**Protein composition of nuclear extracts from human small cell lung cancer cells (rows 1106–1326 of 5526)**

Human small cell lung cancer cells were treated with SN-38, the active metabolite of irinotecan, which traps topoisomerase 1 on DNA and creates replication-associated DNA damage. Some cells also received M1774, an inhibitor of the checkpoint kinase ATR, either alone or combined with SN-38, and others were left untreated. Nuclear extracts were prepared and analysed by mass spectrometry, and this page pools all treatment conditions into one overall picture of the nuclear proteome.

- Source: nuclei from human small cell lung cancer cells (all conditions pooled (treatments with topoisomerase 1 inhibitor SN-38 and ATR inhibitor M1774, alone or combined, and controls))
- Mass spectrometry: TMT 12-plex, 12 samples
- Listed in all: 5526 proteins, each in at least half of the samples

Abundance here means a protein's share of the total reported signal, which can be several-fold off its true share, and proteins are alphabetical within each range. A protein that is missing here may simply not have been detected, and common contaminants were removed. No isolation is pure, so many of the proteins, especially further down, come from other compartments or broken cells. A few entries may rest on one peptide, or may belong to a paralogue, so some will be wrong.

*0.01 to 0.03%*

| gene | annotated in |
| --- | --- |
| ABCD3 | peroxisome |
| AFDN | cell junction and adherens junction |
| AIP | cytoplasm |
| AK3 | mitochondrion |
| AKR1A1 | cytoplasm and cytosol |
| ALDH18A1 | mitochondrion |
| ALDH2 | mitochondrion |
| ALDH9A1 | cytoplasm and cytosol |
| ANXA7 |  |
| AP2M1 | cell membrane and membrane |
| ASPH | endoplasmic reticulum and sarcoplasmic reticulum membrane |
| ATP1A3 | cell membrane |
| ATP6V1E1 | apical cell membrane and cytoplasmic vesicle |
| ATXN10 | cytoplasm and perinuclear region |
| ATXN2L | membrane and cytoplasm |
| BDH1 | mitochondrion |
| BSG | melanosome and cell membrane |
| BTF3 | cytoplasm and nucleus |
| BYSL | cytoplasm and nucleus |
| CAMK2D | cell membrane and sarcolemma |
| CAPN1 | cytoplasm and cell membrane |
| CARMIL1 | cytoplasm and cytoskeleton |
| CAST |  |
| CDC42BPB | cytoplasm and cell membrane |
| CELF2 | nucleus and cytoplasm |
| CENPB | nucleus and chromosome |
| CENPC | nucleus and chromosome |
| CEP170 | cytoplasm and cytoskeleton |
| CETN2 | cytoplasm and cytoskeleton |
| CGGBP1 | nucleus |
| CHCHD2 | nucleus and mitochondrion |
| CHD6 | nucleus and nucleoplasm |
| CHD8 | nucleus |
| CHLSN | secreted |
| CHMP2A | late endosome membrane and nucleus |
| CLNS1A | cytoplasm and cytosol |
| CLUH | cytoplasm and cytoplasmic granule |
| CNDP2 | cytoplasm |
| CNPY2 | endoplasmic reticulum |
| COX5B | mitochondrion |
| CPNE1 | nucleus and cytoplasm |
| CSTF2 | nucleus |
| CTBP1 | cytoplasm and nucleus |
| DCLK2 | cytoplasm and cytoskeleton |
| DDX10 | cytoplasm and nucleus |
| DDX24 | cytoplasm and nucleus |
| DDX47 | nucleus and nucleolus |
| DENR | cytoplasm |
| DIAPH1 | cell membrane and cell projection |
| DNAJC7 | cytoplasm and nucleus |
| DNAJC8 | nucleus |
| DNM1 | cell membrane and membrane |
| DPP3 | cytoplasm and cytosol |
| DST | cytoplasm and cytoskeleton |
| EDC4 | cytoplasm and p-body |
| EDF1 | cytoplasm and nucleus |
| EIF3E | cytoplasm and nucleus |
| EIF3L | cytoplasm |
| EIF4A2 |  |
| ELAVL3 |  |
| EMC2 | endoplasmic reticulum |
| ERC1 | cytoplasm and cytoskeleton |
| ERO1A | endoplasmic reticulum and Golgi |
| EXOC1 | midbody and midbody ring |
| EXOSC7 | nucleus and nucleolus |
| EZH2 | nucleus |
| FANCI | nucleus and cytoplasm |
| FARSA | cytoplasm |
| FARSB | cytoplasm |
| FECH | mitochondrion |
| FKBP2 | endoplasmic reticulum |
| FMR1 | cytoplasm and cytoplasmic ribonucleoprotein granule |
| G3BP1 | cytoplasm and cytosol |
| GAR1 | nucleus and nucleolus |
| GATAD2B | nucleus and chromosome |
| GCDH | mitochondrion |
| GDAP1 | mitochondrion and cytoplasm |
| GLS | mitochondrion and cytoplasm |
| GNA11 | cell membrane and cytoplasm |
| GRB2 | nucleus and cytoplasm |
| H2BC18 | nucleus and chromosome |
| HADHB | mitochondrion and endoplasmic reticulum |
| HIRIP3 | nucleus |
| HK1 | mitochondrion and cytoplasm |
| HM13 | endoplasmic reticulum and membrane |
| ILKAP | cytoplasm |
| IMPDH2 | cytoplasm and nucleus |
| INTS13 | nucleus and cytoplasm |
| INTS4 | nucleus and cytoplasm |
| IRF2BP1 | nucleus |
| ISOC2 | cytoplasm and nucleus |
| ITPR3 | endoplasmic reticulum and cytoplasmic vesicle |
| KIDINS220 | membrane and late endosome |
| KIF22 | nucleus and cytoplasm |
| LAD1 | secreted and extracellular space |
| LEMD3 | nucleus |
| LSM7 | nucleus |
| MAGED2 |  |
| MAP7D2 | cytoplasm and cytoskeleton |
| MBD1 | nucleus and chromosome |
| MCTS1 | cytoplasm |
| MESD | endoplasmic reticulum |
| MGA | nucleus |
| MIA3 | endoplasmic reticulum |
| MLEC | endoplasmic reticulum |
| MORC2 | nucleus and cytoplasm |
| MORF4L1 | nucleus |
| MRPL15 | mitochondrion |
| MRPL28 | mitochondrion |
| MTCL3 | membrane |
| MYO18A | Golgi and cytoplasm |
| NAMPT | nucleus and cytoplasm |
| NAP1L4 | nucleus and cytoplasm |
| NAV1 | cytoplasm and cytoskeleton |
| NCOR1 | nucleus |
| NDUFA4 | mitochondrion |
| NDUFA9 | mitochondrion |
| NDUFS1 | mitochondrion |
| NDUFV2 | mitochondrion |
| NEBL | cytoplasm |
| NELFE | nucleus and chromosome |
| NHERF2 | endomembrane system and nucleus |
| NOL6 | nucleus and nucleolus |
| NOL9 | nucleus and nucleolus |
| NOMO1 | endoplasmic reticulum |
| NOP16 | nucleus and nucleolus |
| NPEPPS | cytoplasm and cytosol |
| NSUN2 | nucleus and nucleolus |
| NTS | secreted and cytoplasmic vesicle |
| NUDC | cytoplasm and cytoskeleton |
| NUDCD1 | cytoplasm and nucleus |
| NUP85 | nucleus and nuclear pore complex |
| PALS2 | membrane |
| PARK7 | cell membrane and cytoplasm |
| PARN | nucleus and cytoplasm |
| PDHA1 | mitochondrion |
| PGAM1 |  |
| PGD | cytoplasm |
| PHF5A | nucleus |
| PIN1 | nucleus and cytoplasm |
| PLAA | nucleus and cytoplasm |
| PLRG1 | nucleus |
| PMPCA | mitochondrion |
| PNKP | nucleus and chromosome |
| POFUT1 | endoplasmic reticulum |
| POLD1 | nucleus |
| POLR1A | nucleus and nucleolus |
| POR | endoplasmic reticulum |
| PPME1 |  |
| PPP1CA | cytoplasm and nucleus |
| PPP1R8 | nucleus and cytoplasm |
| PPP5C | nucleus and cytoplasm |
| PRDX6 | cytoplasm and lysosome |
| PRKAR2B | cytoplasm and cell membrane |
| PROX1 | nucleus |
| PSMA1 | cytoplasm and nucleus |
| PSMA5 | cytoplasm and nucleus |
| PSMB1 | cytoplasm and nucleus |
| PSMD11 | nucleus and cytoplasm |
| PSMD14 |  |
| PTCD3 | mitochondrion |
| PTMS |  |
| PTPN1 | endoplasmic reticulum |
| PYCR2 | cytoplasm and mitochondrion |
| RAB21 | endoplasmic reticulum and Golgi |
| RAI1 | cytoplasm and nucleus |
| RBM15 | nucleus and nucleoplasm |
| RBM26 |  |
| RBM27 | cytoplasm and nucleus |
| RBM8A | nucleus and cytoplasm |
| RHOT2 | mitochondrion |
| ROCK2 | cytoplasm and cell membrane |
| RPL23 | cytoplasm |
| RPS10 | cytoplasm and nucleus |
| RPS11 | cytoplasm and nucleus |
| RPS21 | cytoplasm and cytosol |
| RPS28 | cytoplasm and cytosol |
| RSU1 |  |
| SAMD1 | nucleus and chromosome |
| SAMM50 | mitochondrion and cytoplasm |
| SART3 | nucleus and nucleoplasm |
| SDHB | mitochondrion |
| SEC24C | cytoplasmic vesicle and copii-coated vesicle membrane |
| SERPINH1 | endoplasmic reticulum |
| SFN | cytoplasm and nucleus |
| SLC39A7 | endoplasmic reticulum and Golgi |
| SLK | cytoplasm |
| SMS |  |
| SPC24 | nucleus and chromosome |
| SPEN | nucleus |
| SRBD1 |  |
| SRCAP | nucleus |
| SRM |  |
| STK24 | cytoplasm and nucleus |
| SUCLA2 | mitochondrion |
| SUN2 | nucleus and endosome membrane |
| SUZ12 | nucleus |
| TEX10 | nucleus and nucleoplasm |
| TFRC | cell membrane and melanosome |
| TIA1 | nucleus and cytoplasm |
| TMED9 | endoplasmic reticulum and Golgi |
| TNKS1BP1 | nucleus and cytoplasm |
| TNPO2 | cytoplasm and nucleus |
| TOR1AIP1 | nucleus |
| TPP2 | cytoplasm and nucleus |
| TPPP3 | cytoplasm and cytoskeleton |
| TSG101 | cytoplasm and early endosome membrane |
| TXLNA |  |
| UBE2I | nucleus and cytoplasm |
| UBXN4 | endoplasmic reticulum and nucleus |
| UQCRH | mitochondrion |
| USP39 | nucleus |
| UTP18 | nucleus and nucleolus |
| UTP4 | nucleus and nucleolus |
| VAMP2 | cytoplasmic vesicle and secretory vesicle |
| VIL1 | cytoplasm and cytoskeleton |
| VPS53 | Golgi and endosome membrane |
| WDHD1 | nucleus and nucleoplasm |
| YARS1 | cytoplasm and nucleus |
| ZNF148 | nucleus |
| ZNF207 | nucleus and chromosome |